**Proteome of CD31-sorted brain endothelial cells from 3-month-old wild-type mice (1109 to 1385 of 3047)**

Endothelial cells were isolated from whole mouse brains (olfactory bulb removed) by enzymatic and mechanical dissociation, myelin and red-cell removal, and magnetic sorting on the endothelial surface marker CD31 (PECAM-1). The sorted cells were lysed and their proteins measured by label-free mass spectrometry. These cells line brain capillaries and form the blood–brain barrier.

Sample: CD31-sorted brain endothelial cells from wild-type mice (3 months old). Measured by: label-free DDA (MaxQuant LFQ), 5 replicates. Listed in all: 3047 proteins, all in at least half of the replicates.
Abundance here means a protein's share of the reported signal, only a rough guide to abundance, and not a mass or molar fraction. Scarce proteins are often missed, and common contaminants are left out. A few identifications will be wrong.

- Akap12 – A-kinase anchor protein 12 [Q9WTQ5] [140 ppm]
- Ndufb6 – NADH dehydrogenase [ubiquinone] 1 beta subcomplex subunit 6 [Q3UIU2] [140 ppm]
- Nutf2 – Nuclear transport factor 2 [P61971] [140 ppm]
- Ugp2 – UTP--glucose-1-phosphate uridylyltransferase [Q91ZJ5] [140 ppm]
- Anxa1 – Annexin A1 [P10107] [140 ppm]
- Snrpa1 – U2 small nuclear ribonucleoprotein A' [P57784] [140 ppm]
- Micos13 – MICOS complex subunit MIC13 [Q8R404] [140 ppm]
- Snx3 – Sorting nexin-3 [O70492] [140 ppm]
- Mecr – Enoyl-[acyl-carrier-protein] reductase, mitochondrial [Q9DCS3] [140 ppm]
- Atp6v0d1 – V-type proton ATPase subunit d 1 [P51863] [140 ppm]
- Rbbp9 – Serine hydrolase RBBP9 [O88851] [140 ppm]
- Tmem43 – Transmembrane protein 43 [Q9DBS1] [140 ppm]
- Slc25a24 – Mitochondrial adenyl nucleotide antiporter SLC25A24 [Q8BMD8] [140 ppm]
- Gcdh – Glutaryl-CoA dehydrogenase, mitochondrial [Q60759] [140 ppm]
- Ero1a – ERO1-like protein alpha [Q8R180] [140 ppm]
- Hacd3 – Very-long-chain (3R)-3-hydroxyacyl-CoA dehydratase 3 [Q8K2C9] [140 ppm]
- Ndufa11 – NADH dehydrogenase [ubiquinone] 1 alpha subcomplex subunit 11 [Q9D8B4] [140 ppm]
- Tra2b – Transformer-2 protein homolog beta [P62996] [140 ppm]
- Psmb6 – Proteasome subunit beta type-6 [Q60692] [130 ppm]
- Macrod1 – ADP-ribose glycohydrolase MACROD1 [Q922B1] [130 ppm]
- Slc30a1 – Proton-coupled zinc antiporter SLC30A1 [Q60738] [130 ppm]
- Eif3i – Eukaryotic translation initiation factor 3 subunit I [Q9QZD9] [130 ppm]
- Gspt1 – Eukaryotic peptide chain release factor GTP-binding subunit ERF3A [Q8R050] [130 ppm]
- Spcs2 – Signal peptidase complex subunit 2 [Q9CYN2] [130 ppm]
- Adsl – Adenylosuccinate lyase [P54822] [130 ppm]
- Nap1l4 – Nucleosome assembly protein 1-like 4 [Q78ZA7] [130 ppm]
- Sdf2l1 – Stromal cell-derived factor 2-like protein 1 [Q9ESP1] [130 ppm]
- Xpo1 – Exportin-1 [Q6P5F9] [130 ppm]
- Slirp – SRA stem-loop-interacting RNA-binding protein, mitochondrial [Q9D8T7] [130 ppm]
- Mydgf – Myeloid-derived growth factor [Q9CPT4] [130 ppm]
- Stt3a – Dolichyl-diphosphooligosaccharide--protein glycosyltransferase subunit STT3A [P46978] [130 ppm]
- Myef2 – Myelin expression factor 2 [Q8C854] [130 ppm]
- Tmed4 – Transmembrane emp24 domain-containing protein 4 [Q8R1V4] [130 ppm]
- Top1 – DNA topoisomerase 1 [Q04750] [130 ppm]
- Pmpca – Mitochondrial-processing peptidase subunit alpha [Q9DC61] [130 ppm]
- Snx1 – Sorting nexin-1 [Q9WV80] [130 ppm]
- S100a11 – Protein S100-A11 [P50543] [130 ppm]
- Pgrmc2 – Membrane-associated progesterone receptor component 2 [Q80UU9] [130 ppm]
- Rars1 – Arginine--tRNA ligase, cytoplasmic [Q9D0I9] [130 ppm]
- Atad1 – Outer mitochondrial transmembrane helix translocase [Q9D5T0] [130 ppm]
- Rbbp4 – Histone-binding protein RBBP4 [Q60972] [130 ppm]
- Nfs1 – Cysteine desulfurase [Q9Z1J3] [130 ppm]
- Lrba – Lipopolysaccharide-responsive and beige-like anchor protein [Q9ESE1] [130 ppm]
- Pds5b – Sister chromatid cohesion protein PDS5 homolog B [Q4VA53] [130 ppm]
- Rab6a – Ras-related protein Rab-6A [P35279] [130 ppm]
- Dync1li1 – Cytoplasmic dynein 1 light intermediate chain 1 [Q8R1Q8] [130 ppm]
- Rhog – Rho-related GTP-binding protein RhoG [P84096] [130 ppm]
- Gmps – GMP synthase [glutamine-hydrolyzing] [Q3THK7] [130 ppm]
- Tomm40 – Mitochondrial import receptor subunit TOM40 homolog [Q9QYA2] [130 ppm]
- Lims1 – LIM and senescent cell antigen-like-containing domain protein 1 [Q99JW4] [130 ppm]
- Atp5if1 – ATPase inhibitor, mitochondrial [O35143] [130 ppm]
- Ptpn11 – Tyrosine-protein phosphatase non-receptor type 11 [P35235] [130 ppm]
- Alad – Delta-aminolevulinic acid dehydratase [P10518] [130 ppm]
- Rps29 – Small ribosomal subunit protein uS14 [P62274] [130 ppm]
- Twf2 – Twinfilin-2 [Q9Z0P5] [130 ppm]
- Calm3/Calm2/Calm1 – Calmodulin-3 [P0DP28] [130 ppm]
- Ap1m1 – AP-1 complex subunit mu-1 [P35585] [130 ppm]
- Mesd – LRP chaperone MESD [Q9ERE7] [130 ppm]
- Eif2s2 – Eukaryotic translation initiation factor 2 subunit 2 [Q99L45] [130 ppm]
- Tmem30a – Cell cycle control protein 50A [Q8VEK0] [130 ppm]
- Ewsr1 – RNA-binding protein EWS [Q61545] [130 ppm]
- Gtf2i – General transcription factor II-I [Q9ESZ8] [130 ppm]
- Psmd4 – 26S proteasome non-ATPase regulatory subunit 4 [O35226] [130 ppm]
- Ddah2 – Putative hydrolase DDAH2 [Q99LD8] [130 ppm]
- Psmd5 – 26S proteasome non-ATPase regulatory subunit 5 [Q8BJY1] [130 ppm]
- Tsn – Translin [Q62348] [130 ppm]
- Txndc17 – Thioredoxin domain-containing protein 17 [Q9CQM5] [130 ppm]
- Vamp3 – Vesicle-associated membrane protein 3 [P63024] [120 ppm]
- Iars1 – Isoleucine--tRNA ligase, cytoplasmic [Q8BU30] [120 ppm]
- Uba2 – SUMO-activating enzyme subunit 2 [Q9Z1F9] [120 ppm]
- Elob – Elongin-B [P62869] [120 ppm]
- Tdrp – Testis development-related protein [Q8C5P7] [120 ppm]
- Fkbp3 – Peptidyl-prolyl cis-trans isomerase FKBP3 [Q62446] [120 ppm]
- Itgav – Integrin alpha-V [P43406] [120 ppm]
- Myh10 – Myosin-10 [Q61879] [120 ppm]
- Grpel1 – GrpE protein homolog 1, mitochondrial [Q99LP6] [120 ppm]
- Mpst – 3-mercaptopyruvate sulfurtransferase [Q99J99] [120 ppm]
- Gstm5 – Glutathione S-transferase Mu 5 [P48774] [120 ppm]
- Scrn2 – Secernin-2 [Q8VCA8] [120 ppm]
- Crat – Carnitine O-acetyltransferase [P47934] [120 ppm]
- Cops4 – COP9 signalosome complex subunit 4 [O88544] [120 ppm]
- Nadk2 – NAD kinase 2, mitochondrial [Q8C5H8] [120 ppm]
- Cops2 – COP9 signalosome complex subunit 2 [P61202] [120 ppm]
- Nedd8 – Ubiquitin-like protein NEDD8 [P29595] [120 ppm]
- Nup205 – Nucleoporin 205 [A0A0J9YUD5] [120 ppm]
- Csnk2a1 – Casein kinase II subunit alpha [Q60737] [120 ppm]
- Rbmxl1 – RNA binding motif protein, X-linked-like-1 [Q91VM5] [120 ppm]
- Cisd2 – CDGSH iron-sulfur domain-containing protein 2 [Q9CQB5] [120 ppm]
- Itpr3 – Inositol 1,4,5-trisphosphate-gated calcium channel ITPR3 [P70227] [120 ppm]
- Dpp7 – Dipeptidyl peptidase 2 [Q9ET22] [120 ppm]
- Fabp3 – Fatty acid-binding protein, heart [P11404] [120 ppm]
- Scfd1 – Sec1 family domain-containing protein 1 [Q8BRF7] [120 ppm]
- Exoc6b – Exocyst complex component 6B [A6H5Z3] [120 ppm]
- Myo6 – Unconventional myosin-VI [Q64331] [120 ppm]
- Ppa1 – Inorganic pyrophosphatase [Q9D819] [120 ppm]
- Plcd1 – 1-phosphatidylinositol 4,5-bisphosphate phosphodiesterase delta-1 [Q8R3B1] [120 ppm]
- Appl1 – DCC-interacting protein 13-alpha [Q8K3H0] [120 ppm]
- Lmo7 – LIM domain only 7 [E9PYF4] [120 ppm]
- Rap1a – Ras-related protein Rap-1A [P62835] [120 ppm]
- Kank3 – KN motif and ankyrin repeat domain-containing protein 3 [Q9Z1P7] [120 ppm]
- Ranbp2 – E3 SUMO-protein ligase RanBP2 [Q9ERU9] [120 ppm]
- Chchd2 – Coiled-coil-helix-coiled-coil-helix domain-containing protein 2 [Q9D1L0] [120 ppm]
- Rab5a – Ras-related protein Rab-5A [Q9CQD1] [120 ppm]
- Cryz – Quinone oxidoreductase [P47199] [120 ppm]
- Eps15l1 – Epidermal growth factor receptor substrate 15-like 1 [Q60902] [120 ppm]
- Slc12a4 – Solute carrier family 12 member 4 [Q9JIS8] [120 ppm]
- Tom1l2 – TOM1-like protein 2 [Q5SRX1] [120 ppm]
- Tomm22 – Mitochondrial import receptor subunit TOM22 homolog [Q9CPQ3] [120 ppm]
- Vamp8 – Vesicle-associated membrane protein 8 [O70404] [120 ppm]
- Rab5b – Ras-related protein Rab-5B [P61021] [120 ppm]
- Emc8 – ER membrane protein complex subunit 8 [O70378] [120 ppm]
- Arfip1 – Arfaptin-1 [G5E8V9] [120 ppm]
- Ube2l3 – Ubiquitin-conjugating enzyme E2 L3 [P68037] [120 ppm]
- Plpbp – Pyridoxal phosphate homeostasis protein [Q9Z2Y8] [120 ppm]
- Sparc – SPARC [P07214] [120 ppm]
- Cbx3 – Chromobox protein homolog 3 [P23198] [120 ppm]
- Znf512 – Zinc finger protein 512 [Q69Z99] [120 ppm]
- Mtap – S-methyl-5'-thioadenosine phosphorylase [Q9CQ65] [120 ppm]
- Cd9 – CD9 antigen [P40240] [120 ppm]
- Sars1 – Serine--tRNA ligase, cytoplasmic [P26638] [120 ppm]
- Surf4 – Surfeit locus protein 4 [Q64310] [120 ppm]
- Psmb3 – Proteasome subunit beta type-3 [Q9R1P1] [120 ppm]
- Ndufv3 – NADH dehydrogenase [ubiquinone] flavoprotein 3, mitochondrial [Q8BK30] [120 ppm]
- U2af2 – Splicing factor U2AF 65 kDa subunit [P26369] [120 ppm]
- Mff – Mitochondrial fission factor [Q6PCP5] [120 ppm]
- Septin10 – Septin-10 [Q8C650] [120 ppm]
- Dnajc8 – DnaJ homolog subfamily C member 8 [Q6NZB0] [120 ppm]
- Spock2 – Testican-2 [Q9ER58] [110 ppm]
- Eif3f – Eukaryotic translation initiation factor 3 subunit F [Q9DCH4] [110 ppm]
- Nmt1 – Glycylpeptide N-tetradecanoyltransferase 1 [O70310] [110 ppm]
- Serpinb1a – Leukocyte elastase inhibitor A [Q9D154] [110 ppm]
- Ccar1 – Cell division cycle and apoptosis regulator protein 1 [Q8CH18] [110 ppm]
- Sec24c – SEC24 homolog C, COPII coat complex component [G3X972] [110 ppm]
- Arf4 – ADP-ribosylation factor 4 [P61750] [110 ppm]
- Cpq – Carboxypeptidase Q [Q9WVJ3] [110 ppm]
- Psmb7 – Proteasome subunit beta type-7 [P70195] [110 ppm]
- Cdc42bpb – Serine/threonine-protein kinase MRCK beta [Q7TT50] [110 ppm]
- Ralb – Ras-related protein Ral-B [Q9JIW9] [110 ppm]
- Cp – Ceruloplasmin [Q61147] [110 ppm]
- Tmem33 – Transmembrane protein 33 [Q9CR67] [110 ppm]
- Rbm39 – RNA-binding protein 39 [Q8VH51] [110 ppm]
- Txnrd1 – Thioredoxin reductase 1, cytoplasmic [Q9JMH6] [110 ppm]
- Ccdc90b – Coiled-coil domain-containing protein 90B, mitochondrial [Q8C3X2] [110 ppm]
- Psmd7 – 26S proteasome non-ATPase regulatory subunit 7 [P26516] [110 ppm]
- Npepl1 – Probable aminopeptidase NPEPL1 [Q6NSR8] [110 ppm]
- Eif3j1/Eif3j2 – Eukaryotic translation initiation factor 3 subunit J-A [Q3UGC7] [110 ppm]
- Sparcl1 – SPARC-like protein 1 [P70663] [110 ppm]
- Nipsnap1 – Protein NipSnap homolog 1 [O55125] [110 ppm]
- Cldn5 – Claudin-5 [O54942] [110 ppm]
- Actr1a – Alpha-centractin [P61164] [110 ppm]
- Septin4 – Septin-4 [P28661] [110 ppm]
- Hnrnph2 – Heterogeneous nuclear ribonucleoprotein H2 [P70333] [110 ppm]
- Copg2 – Coatomer subunit gamma-2 [Q9QXK3] [110 ppm]
- Crk – Adapter molecule crk [Q64010] [110 ppm]
- Sf3b2 – Splicing factor 3B subunit 2 [Q3UJB0] [110 ppm]
- Nucb2 – Nucleobindin-2 [P81117] [110 ppm]
- Prep – Prolyl endopeptidase [Q9QUR6] [110 ppm]
- Ca12 – Carbonic anhydrase 12 [Q8CI85] [110 ppm]
- Srp68 – Signal recognition particle subunit SRP68 [Q8BMA6] [110 ppm]
- Stx7 – Syntaxin-7 [O70439] [110 ppm]
- Ptges2 – Prostaglandin E synthase 2 [Q8BWM0] [110 ppm]
- Hmox2 – Heme oxygenase 2 [O70252] [110 ppm]
- Agpat3 – 1-acyl-sn-glycerol-3-phosphate acyltransferase gamma [Q9D517] [110 ppm]
- Ap2s1 – AP-2 complex subunit sigma [P62743] [110 ppm]
- Tmx2 – Thioredoxin-related transmembrane protein 2 [Q9D710] [110 ppm]
- Dhrs7 – Dehydrogenase/reductase SDR family member 7 [Q9CXR1] [110 ppm]
- Glrx5 – Glutaredoxin-related protein 5, mitochondrial [Q80Y14] [110 ppm]
- Acin1 – Apoptotic chromatin condensation inducer in the nucleus [Q9JIX8] [110 ppm]
- Epb41l3 – Band 4.1-like protein 3 [Q9WV92] [110 ppm]
- Nme3 – Nucleoside diphosphate kinase 3 [Q9WV85] [110 ppm]
- Ube2v1 – Ubiquitin-conjugating enzyme E2 variant 1 [Q9CZY3] [110 ppm]
- Tns2 – Tensin-2 [Q8CGB6] [110 ppm]
- Sf3a3 – Splicing factor 3A subunit 3 [Q9D554] [110 ppm]
- Dnm3 – Dynamin-3 [Q8BZ98] [110 ppm]
- Hmgn2 – Non-histone chromosomal protein HMG-17 [P09602] [110 ppm]
- Timm9 – Mitochondrial import inner membrane translocase subunit Tim9 [Q9WV98] [110 ppm]
- Ggt5 – Glutathione hydrolase 5 proenzyme [Q9Z2A9] [110 ppm]
- Vasp – Vasodilator-stimulated phosphoprotein [P70460] [110 ppm]
- Dusp3 – Dual specificity protein phosphatase 3 [Q9D7X3] [110 ppm]
- Eml1 – Echinoderm microtubule-associated protein-like 1 [Q05BC3] [110 ppm]
- Adss2 – Adenylosuccinate synthetase isozyme 2 [P46664] [110 ppm]
- Gbe1 – 1,4-alpha-glucan-branching enzyme [Q9D6Y9] [110 ppm]
- Rab11b – Ras-related protein Rab-11B [P46638] [110 ppm]
- Rbm14 – RNA-binding protein 14 [Q8C2Q3] [100 ppm]
- Mindy1 – Ubiquitin carboxyl-terminal hydrolase MINDY-1 [Q76LS9] [100 ppm]
- Suox – Sulfite oxidase, mitochondrial [Q8R086] [100 ppm]
- Atp2b4 – Plasma membrane calcium-transporting ATPase 4 [Q6Q477] [100 ppm]
- Naca – Nascent polypeptide-associated complex subunit alpha, muscle-specific form [P70670] [100 ppm]
- Parvb – Beta-parvin [Q9ES46] [100 ppm]
- Nid1 – Nidogen-1 [P10493] [100 ppm]
- Gna13 – Guanine nucleotide-binding protein subunit alpha-13 [P27601] [100 ppm]
- Snrpa – U1 small nuclear ribonucleoprotein A [Q62189] [100 ppm]
- Mia3 – Transport and Golgi organization protein 1 homolog [Q8BI84] [100 ppm]
- Atp6v1c1 – V-type proton ATPase subunit C 1 [Q9Z1G3] [100 ppm]
- Fn3krp – Ketosamine-3-kinase [Q8K274] [100 ppm]
- Ddx3x/D1Pas1 – ATP-dependent RNA helicase DDX3X [Q62167] [100 ppm]
- Pecam1 – Platelet endothelial cell adhesion molecule [Q08481] [100 ppm]
- Mavs – Mitochondrial antiviral-signaling protein [Q8VCF0] [100 ppm]
- Qars1 – Glutamine--tRNA ligase [Q8BML9] [100 ppm]
- Hist1h2ap/Hist1h2ao/Hist1h2an/… – Histone H2A type 1-P [C0HKE9] [100 ppm]
- As3mt – Arsenite methyltransferase [Q91WU5] [100 ppm]
- Me1 – NADP-dependent malic enzyme [P06801] [100 ppm]
- Klc1 – Kinesin light chain 1 [O88447] [100 ppm]
- Slk – STE20-like serine/threonine-protein kinase [O54988] [100 ppm]
- Upf1 – Regulator of nonsense transcripts 1 [Q9EPU0] [100 ppm]
- Gstm7 – Glutathione S-transferase Mu 7 [Q80W21] [100 ppm]
- Arf6 – ADP-ribosylation factor 6 [P62331] [100 ppm]
- Lamtor1 – Ragulator complex protein LAMTOR1 [Q9CQ22] [100 ppm]
- Selenof – Selenoprotein F [Q9ERR7] [100 ppm]
- Ahsa1 – Activator of 90 kDa heat shock protein ATPase homolog 1 [Q8BK64] [100 ppm]
- Slco1c1 – Solute carrier organic anion transporter family member 1C1 [Q9ERB5] [100 ppm]
- Exoc8 – Exocyst complex component 8 [Q6PGF7] [100 ppm]
- Psmd6 – 26S proteasome non-ATPase regulatory subunit 6 [Q99JI4] [100 ppm]
- Ptpa – Serine/threonine-protein phosphatase 2A activator [P58389] [99 ppm]
- Nudt21 – Cleavage and polyadenylation specificity factor subunit 5 [Q9CQF3] [99 ppm]
- Gng11/Gngt1 – Guanine nucleotide-binding protein G(I)/G(S)/G(O) subunit gamma-11 [P61953] [99 ppm]
- Rala – Ras-related protein Ral-A [P63321] [99 ppm]
- Txn2 – Thioredoxin, mitochondrial [P97493] [99 ppm]
- Tfam – Transcription factor A, mitochondrial [P40630] [99 ppm]
- Tmem245 – Transmembrane protein 245 [B1AZA5] [99 ppm]
- Cstb – Cystatin-B [Q62426] [99 ppm]
- Gmfb – Glia maturation factor beta [Q9CQI3] [99 ppm]
- Rab8a – Ras-related protein Rab-8A [P55258] [98 ppm]
- Me3 – NADP-dependent malic enzyme, mitochondrial [Q8BMF3] [98 ppm]
- Caprin1 – Caprin-1 [Q60865] [98 ppm]
- Hmgn5 – High mobility group nucleosome-binding domain-containing protein 5 [Q9JL35] [98 ppm]
- Sgpl1 – Sphingosine-1-phosphate lyase 1 [Q8R0X7] [98 ppm]
- Banf1 – Barrier-to-autointegration factor [O54962] [98 ppm]
- Ostf1 – Osteoclast-stimulating factor 1 [Q62422] [98 ppm]
- Arhgdib – Rho GDP-dissociation inhibitor 2 [Q61599] [98 ppm]
- Pcnp – PEST proteolytic signal-containing nuclear protein [Q6P8I4] [98 ppm]
- Rps24 – Small ribosomal subunit protein eS24 [P62849] [98 ppm]
- Sar1a – Small COPII coat GTPase SAR1A [P36536] [98 ppm]
- Psmd12 – 26S proteasome non-ATPase regulatory subunit 12 [Q9D8W5] [98 ppm]
- Rock2 – Rho-associated protein kinase 2 [P70336] [98 ppm]
- Tln2 – Talin-2 [Q71LX4] [97 ppm]
- Ide – Insulin-degrading enzyme [Q9JHR7] [97 ppm]
- Rps27 – Small ribosomal subunit protein eS27 [Q6ZWU9] [97 ppm]
- Atp8a1 – Phospholipid-transporting ATPase IA [P70704] [97 ppm]
- Arl8b – ADP-ribosylation factor-like protein 8B [Q9CQW2] [97 ppm]
- Mycbp – c-Myc-binding protein [Q9EQS3] [97 ppm]
- Srsf6 – Serine/arginine-rich splicing factor 6 [Q3TWW8] [97 ppm]
- Preb – Guanine nucleotide-exchange factor SEC12 [Q9WUQ2] [97 ppm]
- Srrm2 – Serine/arginine repetitive matrix protein 2 [Q8BTI8] [97 ppm]
- Anp32b – Acidic leucine-rich nuclear phosphoprotein 32 family member B [Q9EST5] [97 ppm]
- Srprb – Signal recognition particle receptor subunit beta [P47758] [97 ppm]
- Sun2 – SUN domain-containing protein 2 [Q8BJS4] [97 ppm]
- Slc44a1 – Choline transporter-like protein 1 [Q6X893] [97 ppm]
- Pi4ka – Phosphatidylinositol 4-kinase alpha [E9Q3L2] [97 ppm]
- Yars1 – Tyrosine--tRNA ligase, cytoplasmic [Q91WQ3] [97 ppm]
- Timm8a1 – Mitochondrial import inner membrane translocase subunit Tim8 A [Q9WVA2] [96 ppm]
- Tubb2a – Tubulin beta-2A chain [Q7TMM9] [96 ppm]
- Ptgs1 – Prostaglandin G/H synthase 1 [P22437] [96 ppm]
- Coro1c – Coronin-1C [Q9WUM4] [96 ppm]
- Ace – Angiotensin-converting enzyme [P09470] [96 ppm, seen in 4 of 5]
- Spag9 – C-Jun-amino-terminal kinase-interacting protein 4 [Q58A65] [96 ppm]
- Csad – Cysteine sulfinic acid decarboxylase [Q9DBE0] [96 ppm]
- Bcl2l13 – Bcl-2-like protein 13 [P59017] [95 ppm]
- Sub1 – Activated RNA polymerase II transcriptional coactivator p15 [P11031] [95 ppm]
- Mrpl12 – Large ribosomal subunit protein bL12m [Q9DB15] [95 ppm]
- Slc4a4 – Electrogenic sodium bicarbonate cotransporter 1 [O88343] [95 ppm]
- Ces1d – Carboxylesterase 1D [Q8VCT4] [95 ppm, seen in 4 of 5]
- Cd81 – CD81 antigen [P35762] [95 ppm]
- Itga3 – Integrin alpha-3 [Q62470] [95 ppm]
- Ckap5 – Cytoskeleton-associated protein 5 [A2AGT5] [94 ppm]
- Actr1b – Beta-centractin [Q8R5C5] [94 ppm]
- Clptm1 – Putative lipid scramblase CLPTM1 [Q8VBZ3] [94 ppm]
- Tm9sf3 – Transmembrane 9 superfamily member 3 [Q9ET30] [93 ppm]
- Palld – Palladin [Q9ET54] [93 ppm]
- Coro1a – Coronin-1A [O89053] [93 ppm]
- Sumo2 – Small ubiquitin-related modifier 2 [P61957] [93 ppm, seen in 4 of 5]
- Dync1li2 – Cytoplasmic dynein 1 light intermediate chain 2 [Q6PDL0] [93 ppm]
- Slc25a22 – Mitochondrial glutamate carrier 1 [Q9D6M3] [93 ppm]
- Znf22 – Zinc finger protein 22 [Q9ERU3] [93 ppm]
- Srp72 – Signal recognition particle subunit SRP72 [F8VQC1] [93 ppm]
- Ugt8 – 2-hydroxyacylsphingosine 1-beta-galactosyltransferase [Q64676] [93 ppm]
- Txndc12 – Thioredoxin domain-containing protein 12 [Q9CQU0] [92 ppm]